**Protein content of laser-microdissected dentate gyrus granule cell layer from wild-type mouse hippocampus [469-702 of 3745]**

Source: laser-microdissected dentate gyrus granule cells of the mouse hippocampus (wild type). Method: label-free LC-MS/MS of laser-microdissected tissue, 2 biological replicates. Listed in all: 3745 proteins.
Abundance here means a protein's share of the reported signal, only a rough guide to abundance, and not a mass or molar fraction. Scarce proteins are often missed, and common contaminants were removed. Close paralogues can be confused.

| gene | description | abundance (%) |
| --- | --- | --- |
| Ptprz1 | Receptor-type tyrosine-protein phosphatase zeta | 0.043 |
| Psmd4 | 26S proteasome non-ATPase regulatory subunit 4 | 0.043 |
| Rab11b/Rab11a | Ras-related protein Rab-11B | 0.043 |
| Rab14 | Ras-related protein Rab-14 | 0.043 |
| Rpl27 | Large ribosomal subunit protein eL27 | 0.043 |
| Snrpg | Small nuclear ribonucleoprotein G | 0.043 |
| Rpl4 | Large ribosomal subunit protein uL4 | 0.042 |
| Rpl15 | Large ribosomal subunit protein eL15 | 0.042 |
| Glod4 | Glyoxalase domain-containing protein 4 | 0.042 |
| Coro1a | Coronin-1A | 0.042 |
| Smarcd2 | SWI/SNF-related matrix-associated actin-dependent regulator of chromatin subfamily D member 2 | 0.042 |
| Dpy30 | Protein dpy-30 homolog | 0.042 |
| Septin5 | Septin-5 | 0.042 |
| Psma4 | Proteasome subunit alpha type-4 | 0.042 |
| Snrpd3 | Small nuclear ribonucleoprotein Sm D3 | 0.042 |
| Qdpr | Dihydropteridine reductase | 0.042 |
| Cct3 | T-complex protein 1 subunit gamma | 0.042 |
| Tagln3 | Transgelin-3 | 0.041 |
| Rps21 | Small ribosomal subunit protein eS21 | 0.041 |
| Cd47 | Leukocyte surface antigen CD47 | 0.041 |
| Nptn | Neuroplastin | 0.041 |
| Baiap2 | BAR/IMD domain-containing adapter protein 2 | 0.041 |
| Skp1 | S-phase kinase-associated protein 1 | 0.041 |
| Psmb1 | Proteasome subunit beta type-1 | 0.041 |
| Gad2 | Glutamate decarboxylase 2 | 0.04 |
| Anxa5 | Annexin A5 | 0.04 |
| Dld | Dihydrolipoyl dehydrogenase, mitochondrial | 0.04 |
| Ccar2 | Cell cycle and apoptosis regulator protein 2 | 0.04 |
| Ahsa1 | Activator of 90 kDa heat shock protein ATPase homolog 1 | 0.04 |
| Add1 | Alpha-adducin | 0.04 |
| Dcps | m7GpppX diphosphatase | 0.04 |
| Rpl3 | Large ribosomal subunit protein uL3 | 0.04 |
| Rpl7a | Large ribosomal subunit protein eL8 | 0.039 |
| Apex1 | DNA repair nuclease/redox regulator APEX1 | 0.039 |
| Ola1 | Obg-like ATPase 1 | 0.039 |
| Atp6v1c1 | V-type proton ATPase subunit C 1 | 0.039 |
| Pfn2 | Profilin-2 | 0.039 |
| Ndufa9 | NADH dehydrogenase [ubiquinone] 1 alpha subcomplex subunit 9, mitochondrial | 0.039 |
| Myl6 | Myosin light polypeptide 6 | 0.039 |
| Anp32b | Acidic leucine-rich nuclear phosphoprotein 32 family member B | 0.039 |
| Erlin2 | Erlin-2 | 0.039 |
| Mif | Macrophage migration inhibitory factor | 0.039 |
| Mpc2 | Mitochondrial pyruvate carrier 2 | 0.038 |
| Rps15a | Small ribosomal subunit protein uS8 | 0.038 |
| Rpl8 | Large ribosomal subunit protein uL2 | 0.038 |
| Atp1b2 | Sodium/potassium-transporting ATPase subunit beta-2 | 0.038 |
| Rps16 | Small ribosomal subunit protein uS9 | 0.038 |
| Rps6 | Small ribosomal subunit protein eS6 | 0.038 |
| Dctn2 | Dynactin subunit 2 | 0.038 |
| Gatd3 | Glutamine amidotransferase-like class 1 domain-containing protein 3, mitochondrial | 0.038 |
| Ptma | Prothymosin alpha | 0.038 |
| Hdgfl2 | Hepatoma-derived growth factor-related protein 2 | 0.038 |
| Aimp2 | Aminoacyl tRNA synthase complex-interacting multifunctional protein 2 | 0.037 |
| Rpn1 | Dolichyl-diphosphooligosaccharide--protein glycosyltransferase subunit 1 | 0.037 |
| Ndufb11 | NADH dehydrogenase [ubiquinone] 1 beta subcomplex subunit 11, mitochondrial | 0.037 |
| Snrpa | U1 small nuclear ribonucleoprotein A | 0.037 |
| Dpysl4 | Dihydropyrimidinase-related protein 4 | 0.037 |
| Ppp2ca | Serine/threonine-protein phosphatase 2A catalytic subunit alpha isoform | 0.037 |
| Slc25a13 | Electrogenic aspartate/glutamate antiporter SLC25A13, mitochondrial | 0.037 |
| Sf3b1 | Splicing factor 3B subunit 1 | 0.037 |
| Ddx17 | Probable ATP-dependent RNA helicase DDX17 | 0.037 |
| Ap1b1 | AP-1 complex subunit beta-1 | 0.037 |
| Rpl10a | Large ribosomal subunit protein uL1 | 0.037 |
| Dnpep | Aspartyl aminopeptidase | 0.037 |
| Rpl14 | Large ribosomal subunit protein eL14 | 0.037 |
| Scai | Protein SCAI | 0.037 |
| Hnrnpll | Heterogeneous nuclear ribonucleoprotein L-like | 0.037 |
| Tmed9 | Transmembrane emp24 domain-containing protein 9 | 0.037 |
| Fth1 | Ferritin heavy chain | 0.037 |
| Farsa | Phenylalanine--tRNA ligase alpha subunit | 0.037 |
| Tsn | Translin | 0.037 |
| Nxf1 | Nuclear RNA export factor 1 | 0.037 |
| Cnrip1 | CB1 cannabinoid receptor-interacting protein 1 | 0.037 |
| Nudcd1 | NudC domain-containing protein 1 | 0.037 |
| Map2k1 | Dual specificity mitogen-activated protein kinase kinase 1 | 0.037 |
| Ilf2 | Interleukin enhancer-binding factor 2 | 0.037 |
| Chd4 | Chromodomain-helicase-DNA-binding protein 4 | 0.036 |
| Csnk2a1 | Casein kinase II subunit alpha | 0.036 |
| Pdxp | Chronophin | 0.036 |
| Atp2a2 | Sarcoplasmic/endoplasmic reticulum calcium ATPase 2 | 0.036 |
| Ppa1 | Inorganic pyrophosphatase | 0.036 |
| Pitpnm2 | Membrane-associated phosphatidylinositol transfer protein 2 | 0.036 |
| Ogdh | 2-oxoglutarate dehydrogenase complex component E1 | 0.036 |
| Ccar1 | Cell division cycle and apoptosis regulator protein 1 | 0.036 |
| Luc7l3 | Luc7-like protein 3 | 0.036 |
| Hypk | Huntingtin-interacting protein K | 0.036 |
| Cct4 | T-complex protein 1 subunit delta | 0.036 |
| Cyrib | CYFIP-related Rac1 interactor B | 0.036 |
| Tufm | Elongation factor Tu, mitochondrial | 0.036 |
| Nfasc | Neurofascin | 0.036 |
| Srsf10 | Serine/arginine-rich splicing factor 10 | 0.036 |
| Dnajc5 | DnaJ homolog subfamily C member 5 | 0.035 |
| Rpl13a | Large ribosomal subunit protein uL13 | 0.035 |
| Ptms | Parathymosin | 0.035 |
| Arpc2 | Actin-related protein 2/3 complex subunit 2 | 0.035 |
| Ganab | Neutral alpha-glucosidase AB | 0.035 |
| Dtd1 | D-aminoacyl-tRNA deacylase 1 | 0.035 |
| Rab7a | Ras-related protein Rab-7a | 0.035 |
| Eif1 | Eukaryotic translation initiation factor 1 | 0.035 |
| Snrnp200 | U5 small nuclear ribonucleoprotein 200 kDa helicase | 0.035 |
| Snrpb/Snrpn | Small nuclear ribonucleoprotein-associated protein B | 0.035 |
| Atp5mk | ATP synthase F(0) complex subunit k, mitochondrial | 0.035 |
| Ggt7 | Glutathione hydrolase 7 | 0.035 |
| Xpo5 | Exportin-5 | 0.035 |
| Ndufs3 | NADH dehydrogenase [ubiquinone] iron-sulfur protein 3, mitochondrial | 0.035 |
| St13 | Hsc70-interacting protein | 0.035 |
| Suclg1 | Succinate--CoA ligase [ADP/GDP-forming] subunit alpha, mitochondrial | 0.035 |
| Lin7c | Protein lin-7 homolog C | 0.035 |
| Kpnb1 | Importin subunit beta-1 | 0.035 |
| Psma2 | Proteasome subunit alpha type-2 | 0.035 |
| Lta4h | Leukotriene A-4 hydrolase | 0.035 |
| Snap47 | Synaptosomal-associated protein 47 | 0.035 |
| Fabp5 | Fatty acid-binding protein 5 | 0.035 |
| Cbr1 | Carbonyl reductase [NADPH] 1 | 0.034 |
| Smarca5 | SWI/SNF-related matrix-associated actin-dependent regulator of chromatin subfamily A member 5 | 0.034 |
| Phyhip | Phytanoyl-CoA hydroxylase-interacting protein | 0.034 |
| Fam98b | Protein FAM98B | 0.034 |
| Psmb6 | Proteasome subunit beta type-6 | 0.034 |
| Dnm1l | Dynamin-1-like protein | 0.034 |
| Serbp1 | SERPINE1 mRNA-binding protein 1 | 0.034 |
| Api5 | Apoptosis inhibitor 5 | 0.034 |
| Crnkl1 | Crooked neck-like protein 1 | 0.034 |
| Atp6v1d | V-type proton ATPase subunit D | 0.034 |
| Ndufa2 | NADH dehydrogenase [ubiquinone] 1 alpha subcomplex subunit 2 | 0.034 |
| Arpc1a | Actin-related protein 2/3 complex subunit 1A | 0.034 |
| Ina | Alpha-internexin | 0.034 |
| Fkbp2 | Peptidyl-prolyl cis-trans isomerase FKBP2 | 0.034 |
| Sh3glb2 | Endophilin-B2 | 0.034 |
| Arpc3 | Actin-related protein 2/3 complex subunit 3 | 0.034 |
| Ppid | Peptidyl-prolyl cis-trans isomerase D | 0.034 |
| Sec23a | Protein transport protein Sec23A | 0.034 |
| Oxct1 | Succinyl-CoA:3-ketoacid coenzyme A transferase 1, mitochondrial | 0.034 |
| Napg | Gamma-soluble NSF attachment protein | 0.034 |
| Cyfip2 | Cytoplasmic FMR1-interacting protein 2 | 0.033 |
| Fscn1 | Fascin | 0.033 |
| Atp5mf | ATP synthase F(0) complex subunit f, mitochondrial | 0.033 |
| Mapre3 | Microtubule-associated protein RP/EB family member 3 | 0.033 |
| Hexb | Beta-hexosaminidase subunit beta | 0.033 |
| Magoh/Magohb | Protein mago nashi homolog | 0.033 |
| Rab5c | Ras-related protein Rab-5C | 0.033 |
| Lsm3 | U6 snRNA-associated Sm-like protein LSm3 | 0.033 |
| Sdha | Succinate dehydrogenase [ubiquinone] flavoprotein subunit, mitochondrial | 0.033 |
| Rps26 | Small ribosomal subunit protein eS26 | 0.033 |
| Ranbp1 | Ran-specific GTPase-activating protein | 0.033 |
| Gria1 | Glutamate receptor 1 | 0.033 |
| Trmt112 | Multifunctional methyltransferase subunit TRM112-like protein | 0.033 |
| Slc3a2 | Amino acid transporter heavy chain SLC3A2 | 0.032 |
| Gorasp2 | Golgi reassembly-stacking protein 2 | 0.032 |
| Add2 | Beta-adducin | 0.032 |
| Pitpna | Phosphatidylinositol transfer protein alpha isoform | 0.032 |
| Psmb4 | Proteasome subunit beta type-4 | 0.032 |
| Ube2l3 | Ubiquitin-conjugating enzyme E2 L3 | 0.032 |
| Cndp2 | Cytosolic non-specific dipeptidase | 0.032 |
| Dhx15 | ATP-dependent RNA helicase DHX15 | 0.032 |
| Vim | Vimentin | 0.032 |
| Nutf2 | Nuclear transport factor 2 | 0.032 |
| Cltb | Clathrin light chain B | 0.032 |
| Calu | Calumenin | 0.032 |
| Cirbp | Cold-inducible RNA-binding protein | 0.032 |
| Rpl26 | Large ribosomal subunit protein uL24 | 0.032 |
| Tom1l2 | TOM1-like protein 2 | 0.032 |
| Slc25a22 | Mitochondrial glutamate carrier 1 | 0.032 |
| Csnk2b | Casein kinase II subunit beta | 0.032 |
| Ppib | Peptidyl-prolyl cis-trans isomerase B | 0.032 |
| Ptpa | Serine/threonine-protein phosphatase 2A activator | 0.032 |
| Nme2 | Nucleoside diphosphate kinase B | 0.032 |
| Psap | Prosaposin | 0.032 |
| Psmd13 | 26S proteasome non-ATPase regulatory subunit 13 | 0.031 |
| Abr | Active breakpoint cluster region-related protein | 0.031 |
| U2af1 | Splicing factor U2AF 35 kDa subunit | 0.031 |
| Ntm | Neurotrimin | 0.031 |
| Ndufc2 | NADH dehydrogenase [ubiquinone] 1 subunit C2 | 0.031 |
| Tra2b | Transformer-2 protein homolog beta | 0.031 |
| Sec22b | Vesicle-trafficking protein SEC22b | 0.031 |
| Dynll1 | Dynein light chain 1, cytoplasmic | 0.031 |
| Hdac2 | Histone deacetylase 2 | 0.031 |
| Acly | ATP-citrate synthase | 0.031 |
| Naa25 | N-alpha-acetyltransferase 25, NatB auxiliary subunit | 0.031 |
| Ndufs6 | NADH dehydrogenase [ubiquinone] iron-sulfur protein 6, mitochondrial | 0.031 |
| Snrnp70 | U1 small nuclear ribonucleoprotein 70 kDa | 0.031 |
| Gnaq | Guanine nucleotide-binding protein G(q) subunit alpha | 0.031 |
| Eif4a3 | Eukaryotic initiation factor 4A-III | 0.03 |
| Ppp1cc | Serine/threonine-protein phosphatase PP1-gamma catalytic subunit | 0.03 |
| Sart3 | Spliceosome associated factor 3, U4/U6 recycling protein | 0.03 |
| Actl6b | Actin-like protein 6B | 0.03 |
| Phb2 | Prohibitin-2 | 0.03 |
| Ndufs2 | NADH dehydrogenase [ubiquinone] iron-sulfur protein 2, mitochondrial | 0.03 |
| Wasf1 | Actin-binding protein WASF1 | 0.03 |
| Ddah1 | N(G),N(G)-dimethylarginine dimethylaminohydrolase 1 | 0.03 |
| Rbbp7 | Histone-binding protein RBBP7 | 0.03 |
| Epn1 | Epsin-1 | 0.03 |
| Gpd1l | Glycerol-3-phosphate dehydrogenase 1-like protein | 0.03 |
| Atp5f1e | ATP synthase F(1) complex subunit epsilon, mitochondrial | 0.03 |
| Camkv | CaM kinase-like vesicle-associated protein | 0.03 |
| Ddx42 | ATP-dependent RNA helicase DDX42 | 0.03 |
| Gap43 | Neuromodulin | 0.03 |
| Pum2 | Pumilio homolog 2 | 0.03 |
| Sf3b3 | Splicing factor 3B subunit 3 | 0.03 |
| Nup85 | Nuclear pore complex protein Nup85 | 0.03 |
| Pfkp | ATP-dependent 6-phosphofructokinase, platelet type | 0.03 |
| Tomm70 | Mitochondrial import receptor subunit TOM70 | 0.03 |
| Rnpep | Aminopeptidase B | 0.03 |
| G3bp2 | Ras GTPase-activating protein-binding protein 2 | 0.029 |
| Eif4a1 | Eukaryotic initiation factor 4A-I | 0.029 |
| Eif3h | Eukaryotic translation initiation factor 3 subunit H | 0.029 |
| Slc12a5 | Solute carrier family 12 member 5 | 0.029 |
| Npepps | Puromycin-sensitive aminopeptidase | 0.029 |
| Trim46 | Tripartite motif-containing protein 46 | 0.029 |
| Slc4a4 | Electrogenic sodium bicarbonate cotransporter 1 | 0.029 |
| Slc25a11 | Mitochondrial 2-oxoglutarate/malate carrier protein | 0.029 |
| Lrrc59 | Leucine-rich repeat-containing protein 59 | 0.029 |
| Naxe | NAD(P)H-hydrate epimerase | 0.029 |
| Arpc5 | Actin-related protein 2/3 complex subunit 5 | 0.029 |
| Ruvbl1 | RuvB-like 1 | 0.029 |
| Ndufs8 | NADH dehydrogenase [ubiquinone] iron-sulfur protein 8, mitochondrial | 0.029 |
| Ppp1r7 | Protein phosphatase 1 regulatory subunit 7 | 0.029 |
| Ddx3x/D1Pas1 | ATP-dependent RNA helicase DDX3X | 0.029 |
| Cap2 | Adenylyl cyclase-associated protein 2 | 0.029 |
| Ap2m1 | AP-2 complex subunit mu | 0.029 |
| Efhd2 | EF-hand domain-containing protein D2 | 0.029 |
| Zmat2 | Zinc finger matrin-type protein 2 | 0.029 |
| Map6 | Microtubule-associated protein 6 | 0.029 |
| Aldh5a1 | Succinate-semialdehyde dehydrogenase, mitochondrial | 0.029 |
| Rps24 | Small ribosomal subunit protein eS24 | 0.028 |
| Rps5 | Small ribosomal subunit protein uS7 | 0.028 |
| Etfb | Electron transfer flavoprotein subunit beta | 0.028 |
| Lgalsl | Galectin-related protein | 0.028 |
| Akr1b1 | Aldo-keto reductase family 1 member B1 | 0.028 |
| Srrm2 | Serine/arginine repetitive matrix protein 2 | 0.028 |
| Akr1a1 | Aldo-keto reductase family 1 member A1 | 0.028 |
| Gpm6b | Neuronal membrane glycoprotein M6-b | 0.028 |
| Glo1 | Lactoylglutathione lyase | 0.028 |
| Ccsap | Centriole, cilia and spindle-associated protein | 0.028 |
| Adh5 | Alcohol dehydrogenase class-3 | 0.028 |